## HDAC2, Histone deacetylase 2, Homo sapiens (entries 1 to 226 of 905)

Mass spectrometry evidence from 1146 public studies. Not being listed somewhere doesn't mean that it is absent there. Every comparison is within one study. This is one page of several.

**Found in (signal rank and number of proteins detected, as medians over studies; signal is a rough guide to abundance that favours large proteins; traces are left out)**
  NCI-H660 cells; rank 260 of 9500 (1 study)
  WaGa cells (Homo sapiens with Merkel cell polyomavirus); rank 220 of 4200 (1 study)
  D283 Med cells; rank 380 of 9600 (1 study)
  embryoid bodies; rank 360 of 7200 (1 study)
  BE(2)-C cells; rank 320 of 5400 (2 studies, 210 to 430)
  SK-N-BE(2) cells (Homo sapiens with Human alphaherpesvirus 3); rank 340 of 5600 (1 study)
  brain organoids (Homo sapiens with Oropouche virus); rank 350 of 5200 (1 study)
  Mast97 cells; rank 460 of 8700 (1 study)
  MAST109 cells; rank 460 of 8700 (1 study)
  PeTa cells; rank 330 of 3700 (1 study)
  Merkel cell carcinoma xenograft tumor (Homo sapiens with Mus musculus); rank 570 of 11000 (1 study)
  embryonic stem cells; rank 470 of 7100 (6 studies, 280 to 750)
  NBL-S cells; rank 360 of 3900 (1 study)
  KCNR cells; rank 540 of 8700 (1 study)
  SH-SY5Y cells; rank 490 of 7100 (16 studies, middle half 340 to 740)
  NLF cells; rank 360 of 3600 (1 study)
  OPM-2 cells; rank 540 of 8100 (1 study)
  EGI-1 cells; rank 470 of 5800 (1 study)
  LUHMES cells; rank 430 of 4700 (2 studies, 330 to 530)
  diffuse intrinsic pontine glioma cells; rank 320 of 2600 (1 study)
  LP-1 cells; rank 570 of 8100 (1 study)
  SK-N-BE(2)-C cells; rank 450 of 4700 (1 study)
  induced pluripotent stem cells; rank 550 of 7000 (20 studies, middle half 490 to 920)
  iPSC-derived cardiac cells; rank 550 of 6800 (1 study)
  telencephalic organoids; rank 530 of 5900 (1 study)
  CHP-212 cells; rank 300 of 1900 (1 study)
  HAP1 cells; rank 580 of 7000 (11 studies, middle half 490 to 790)
  neuroblastoma cells; rank 360 of 2700 (2 studies, 320 to 400)
  frontal lobe; rank 380 of 3000 (1 study)
  RH36 cells; rank 480 of 4300 (1 study)
  glioma stem cells; rank 630 of 7000 (3 studies, 360 to 1900)
  hESC-derived organoids; rank 640 of 7200 (1 study)
  HLE-B3 cells; rank 520 of 4600 (1 study)
  GSC456 glioblastoma stem cells; rank 660 of 7000 (1 study)
  BT-20 cells; rank 640 of 6000 (2 studies, 550 to 720)
  low-grade serous ovarian cancer cells; rank 480 of 3400 (1 study)
  medulloblastoma; rank 730 of 7700 (2 studies, 670 to 780)
  N/TERT-1 keratinocytes; rank 700 of 6900 (1 study)
  MDA-MB-435 cells; rank 380 of 2000 (1 study)
  PSN1 cells; rank 800 of 8900 (1 study)
  MKL-1 cells (Homo sapiens with Merkel cell polyomavirus); rank 530 of 3900 (1 study)
  HSMM-C3 cells; rank 550 of 4100 (1 study)
  neural stem cell spheroids; rank 460 of 2600 (1 study)
  cerebral organoids; rank 690 of 6100 (7 studies, 300 to 1800)
  medulloblastoma tumor; rank 810 of 8300 (1 study)
  PEO1 cells; rank 710 of 6300 (1 study)
  293T cells (Homo sapiens with Severe acute respiratory syndrome coronavirus 2); rank 780 of 7600 (1 study)
  pluripotent stem cell-derived neurons; rank 570 of 4100 (1 study)
  THP-1 cells (Homo sapiens with Semliki Forest virus); rank 630 of 4900 (1 study)
  K029A cells; rank 740 of 6600 (1 study)
  OVCAR-3 cells; rank 780 of 7300 (3 studies, 580 to 1400)
  C-28/I2 cells; rank 560 of 3800 (1 study)
  IMR-32 cells; rank 510 of 3200 (1 study)
  HEK293 cells; rank 710 of 5900 (48 studies, middle half 500 to 1100)
  HaCaT cells (Homo sapiens with Human alphaherpesvirus 1); rank 700 of 5800 (1 study)
  ARPE-19 cells; rank 760 of 6600 (2 studies, 690 to 830)
  OE33 cells; rank 640 of 4600 (2 studies, 630 to 640)
  stem cell-derived cerebral organoids; rank 710 of 5600 (1 study)
  iPSC-derived neurons; rank 790 of 6800 (6 studies, 700 to 1900)
  H9 embryonic stem cells; rank 650 of 4600 (1 study)
  neural stem cells; rank 890 of 8400 (2 studies, 200 to 1600)
  HSC-6 cells; rank 550 of 3200 (1 study)
  A673 cells; rank 760 of 5900 (2 studies, 620 to 890)
  UM-UC-3 cells; rank 710 of 5200 (1 study)
  trophectoderm-like cells; rank 930 of 8600 (1 study)
  NT2 cells; rank 780 of 6100 (2 studies, 430 to 1100)
  SK-N-SH cells; rank 580 of 3300 (1 study)
  iPSC-derived endothelial cells; rank 830 of 6700 (1 study)
  double-positive cells; rank 770 of 5800 (1 study)
  neural progenitor cells; rank 770 of 5700 (5 studies, 340 to 930)
  SK-MEL-147 cells; rank 910 of 8000 (1 study)
  neurons; rank 790 of 5800 (1 study)
  brainstem organoids; rank 580 of 3000 (1 study)
  SCC13 cells; rank 700 of 4400 (1 study)
  SCC-25 cells; rank 610 of 3300 (1 study)
  HEL cells; rank 790 of 5500 (1 study)
  BT-474 cells; rank 820 of 5800 (4 studies, 550 to 1600)
  TIG-3 cells; rank 880 of 6700 (1 study)
  H460 cells; rank 750 of 4800 (2 studies, 620 to 870)
  Ewing sarcoma cells; rank 930 of 7300 (1 study)
  LX-2 cells; rank 930 of 7300 (2 studies, 740 to 1100)
  HEK293 Flp-In cells; rank 1000 of 8400 (1 study)
  MDA-MB-415 cells; rank 700 of 4000 (1 study)
  naive pluripotent stem cells; rank 730 of 4300 (1 study)
  iPSC-derived myoblasts; rank 840 of 5700 (1 study)
  MRC-5 cells; rank 770 of 4700 (2 studies, 680 to 850)
  RC-K8 cells; rank 990 of 7800 (1 study)
  T-REx-293 cells; rank 940 of 7100 (2 studies, 750 to 1100)
  HCC1937 cells; rank 710 of 4100 (1 study)
  SW620 cells; rank 790 of 5000 (6 studies, 440 to 1300)
  RD cells; rank 990 of 7700 (2 studies, 570 to 1400)
  SF188 cells; rank 590 of 2800 (1 study)
  Flp-In 293 cells; rank 990 of 7700 (1 study)
  RD cells (Homo sapiens with Enterovirus A71); rank 580 of 2600 (1 study)
  MRC-5 cells (Homo sapiens with Simian adenovirus Y25 with Severe acute respiratory syndrome coronavirus 2); rank 880 of 5900 (1 study)
  143B cells; rank 780 of 4500 (1 study)
  NB1 cells; rank 1100 of 8300 (2 studies, 1000 to 1100)
  SKOV3-IP1 cells; rank 920 of 6300 (1 study)
  kidney organoids; rank 720 of 3800 (2 studies, 540 to 900)
  OV81.2 cells; rank 980 of 7200 (1 study)
  fibroblasts (Homo sapiens with Human betaherpesvirus 5); rank 970 of 6900 (1 study)
  SW48 cells; rank 680 of 3400 (1 study)
  pluripotent stem cells; rank 890 of 5600 (1 study)
  cardiac microtissue; rank 680 of 3300 (1 study)
  HPNE cells; rank 840 of 4900 (1 study)
  bone marrow stromal stem cells; rank 730 of 3700 (1 study)
  epidermis; rank 620 of 2600 (1 study)
  LS1034 cells; rank 1100 of 7900 (1 study)
  H1792 cells; rank 650 of 2900 (1 study)
  BLM cells; rank 1100 of 7700 (1 study)
  TEX cells; rank 1000 of 6800 (1 study)
  SEM cells; rank 1100 of 8100 (1 study)
  U2OS cells; rank 850 of 4800 (20 studies, middle half 620 to 1600)
  A375 cells; rank 940 of 5900 (14 studies, middle half 760 to 1300)
  Expi293F cells; rank 720 of 3400 (1 study)
  SK-N-BE(2) cells; rank 1000 of 6600 (2 studies, 340 to 1700)
  BJ-5ta cells; rank 1000 of 6400 (1 study)
  lentoid bodies; rank 1200 of 8700 (1 study)
  HBEC3-KT cells; rank 860 of 4600 (1 study)
  iPSC-derived neural cells; rank 1200 of 8300 (1 study)
  KARPAS-45 cells; rank 740 of 3400 (1 study)
  SK-N-SH cells (Homo sapiens with Japanese encephalitis virus); rank 730 of 3200 (1 study)
  NT2-D1 cells; rank 900 of 4800 (1 study)
  293T cells; rank 950 of 5400 (2 studies, 770 to 1100)
  HPAF-II cells; rank 910 of 4900 (1 study)
  OVCAR-8 cells; rank 1000 of 6000 (3 studies, 660 to 1800)
  HK-2 cells (Homo sapiens with Severe acute respiratory syndrome coronavirus 2); rank 860 of 4300 (1 study)
  tumor pericytes; rank 970 of 5600 (1 study)
  NALM-6 cells; rank 1200 of 8100 (1 study)
  WPMY-1 cells; rank 720 of 3100 (1 study)
  fibroblasts (Homo sapiens with human cytomegalovirus); rank 1100 of 6600 (1 study)
  brain endothelial cells; rank 1200 of 8500 (1 study)
  SK-N-SH cells (Homo sapiens with West Nile virus); rank 740 of 3200 (1 study)
  1321N1 cells; rank 1400 of 11000 (1 study)
  QBI-293 cells; rank 1100 of 7000 (1 study)
  A431 cells; rank 1200 of 7900 (3 studies, 970 to 1400)
  HEK293T cells; rank 950 of 5300 (46 studies, middle half 650 to 1300)
  iPSC-derived cardioids; rank 890 of 4600 (1 study)
  iPS cells; rank 760 of 3400 (5 studies, 520 to 840)
  MO3.13 cells; rank 630 of 2200 (2 studies, 490 to 770)
  articular chondrocytes; rank 1100 of 7200 (1 study)
  MelJuSo cells; rank 940 of 5000 (2 studies, 580 to 1300)
  KBM-7 cells; rank 1200 of 7500 (1 study)
  iPSC-derived retinal pigment epithelium; rank 1200 of 7600 (1 study)
  LOUCY cells; rank 810 of 3600 (1 study)
  Calu-3 cells; rank 1200 of 7400 (2 studies, 970 to 1400)
  aortic endothelial cells; rank 1300 of 8600 (1 study)
  SW480 cells; rank 1100 of 6500 (9 studies, middle half 810 to 1900)
  iPSC-derived astrocytes (Homo sapiens with JC polyomavirus); rank 1200 of 7600 (1 study)
  retinal pigment epithelium; rank 1100 of 7100 (1 study)
  OV231 cells; rank 1200 of 7200 (1 study)
  SW1463 cells; rank 1300 of 8600 (1 study)
  BPH1 cells; rank 550 of 1600 (1 study)
  valve interstitial cells; rank 1200 of 7600 (1 study)
  Ishikawa cells; rank 1000 of 5400 (2 studies, 890 to 1100)
  CuFi-5 cells; rank 840 of 3700 (1 study)
  organotypic epidermis; rank 1100 of 6700 (1 study)
  cholangiocytes; rank 1200 of 7500 (1 study)
  iPSC-derived podocytes; rank 820 of 3400 (1 study)
  LS174T cells; rank 960 of 4700 (2 studies, 690 to 1200)
  LGG275 astrocytoma cells; rank 1000 of 5300 (1 study)
  U1 cells (Homo sapiens with Human immunodeficiency virus 1); rank 1100 of 6400 (1 study)
  KMS-34 cells; rank 960 of 4700 (1 study)
  Huh7 cells (Homo sapiens with Severe acute respiratory syndrome coronavirus 2); rank 1100 of 5900 (2 studies, 940 to 1200)
  AC16 cells; rank 1100 of 6500 (2 studies, 270 to 2000)
  H1944 cells; rank 740 of 2700 (1 study)
  germinal vesicle oocytes; rank 1100 of 6000 (1 study)
  MM.1S cells; rank 1100 of 5900 (7 studies, 650 to 2200)
  BeWo b30 cells; rank 910 of 4000 (1 study)
  THP-1 macrophages (Homo sapiens with Vaccinia virus); rank 1200 of 7200 (1 study)
  cortical organoids; rank 1000 of 4900 (4 studies, 580 to 1800)
  iPSC-derived midbrain progenitor cells; rank 1200 of 6700 (1 study)
  T2 cells; rank 990 of 4700 (1 study)
  Caco-2 cells; rank 970 of 4500 (5 studies, 670 to 4000)
  T-ALL cells; rank 1000 of 4800 (2 studies, 700 to 1300)
  iPSC-derived dopaminergic neurons; rank 1400 of 8800 (1 study)
  adipose-derived stem cells; rank 810 of 3100 (1 study)
  A431/CCKBR cells; rank 870 of 3500 (1 study)
  lymphoma cell lines; rank 1400 of 9100 (1 study)
  SaOS-2 cells; rank 1100 of 5400 (2 studies, 940 to 1200)
  A549 cells (Homo sapiens with Influenza A virus); rank 1200 of 7100 (4 studies, 750 to 2300)
  Caki-1 cells; rank 860 of 3400 (1 study)
  SK-MEL-239 cells; rank 1000 of 4700 (1 study)
  HPB-ALL cells; rank 850 of 3200 (1 study)
  LM3 cells; rank 1100 of 5300 (1 study)
  THP-1 cells; rank 1100 of 5100 (15 studies, middle half 630 to 1600)
  NCI-H1975 cells; rank 1100 of 5500 (2 studies, 950 to 1300)
  iPSC-derived cortical neurons; rank 1100 of 5500 (2 studies, 630 to 1600)
  LS180 cells; rank 1600 of 11000 (1 study)
  kidney tubular epithelial cells; rank 1500 of 9200 (1 study)
  RPE1 cells; rank 1000 of 4600 (3 studies, 740 to 1800)
  RPMI-8226 cells; rank 1100 of 4900 (3 studies, 820 to 1300)
  BT-549 cells; rank 1200 of 5900 (4 studies, 780 to 2100)
  Patu-T cells; rank 810 of 2800 (1 study)
  U937 cells; rank 1200 of 5800 (5 studies, 1000 to 1900)
  K562 cells; rank 1200 of 5900 (23 studies, middle half 670 to 1500)
  HT-29 cells; rank 1300 of 7100 (6 studies, 610 to 2600)
  LN-229 cells; rank 830 of 2900 (1 study)
  iPSC-derived cardiomyocyte differentiation culture; rank 1000 of 4400 (1 study)
  induced hepatocytes; rank 1200 of 5900 (1 study)
  ERα-CALUX cells; rank 1100 of 4700 (1 study)
  HL-60 cells; rank 1000 of 4500 (6 studies, 440 to 3300)
  QH cells; rank 920 of 3500 (1 study)
  midbrain organoids; rank 1200 of 6300 (1 study)
  bladder cancer cell lines; rank 1100 of 4900 (1 study)
  MOLT-16 cells; rank 910 of 3400 (1 study)
  epithelial cells; rank 840 of 2900 (1 study)
  Huh-7 Lunet cells; rank 820 of 2700 (1 study)
  TT cells; rank 1400 of 8100 (1 study)
  T47D cells; rank 1200 of 5600 (5 studies, 790 to 2600)
  Capan-2 cells; rank 1100 of 4900 (1 study)
  adrenal gland; rank 1300 of 6300 (3 studies, 790 to 1400)
  acute myeloid leukemia cells; rank 1000 of 4300 (1 study)
  pancreatic stellate cells; rank 1000 of 4200 (1 study)
  SET-2 cells; rank 1200 of 5900 (1 study)
  triple-negative breast cancer cells; rank 760 of 2300 (1 study)
  peripheral blood leukocytes; rank 1000 of 4100 (1 study)
  Hs 578T cells; rank 1200 of 5600 (2 studies, 620 to 1800)
  ACHN cells; rank 940 of 3400 (1 study)
  OMM2.5 cells; rank 930 of 3400 (1 study)
  HFF-1 cells (Homo sapiens with Human betaherpesvirus 5); rank 1100 of 5100 (1 study)
  DU145 cells; rank 1300 of 6200 (2 studies, 1200 to 1300)
  UT-7 cells; rank 1200 of 5900 (1 study)
  SCaBER cells; rank 1200 of 5400 (1 study)
  ALL-SIL cells; rank 940 of 3300 (1 study)
  HEK293T cells (Homo sapiens with Severe acute respiratory syndrome coronavirus 2); rank 1200 of 5200 (1 study)